sh3pxd2a (SH3 and PX domain-containing protein 2A) in Danio rerio

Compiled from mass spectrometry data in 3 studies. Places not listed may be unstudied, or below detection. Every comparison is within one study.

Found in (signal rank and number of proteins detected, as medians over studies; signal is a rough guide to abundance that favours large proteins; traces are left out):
liver | #2900 of 5200 (1 study)
PAC2 cells | #3900 of 6400 (1 study)
embryo | #4900 of 7700 (1 study)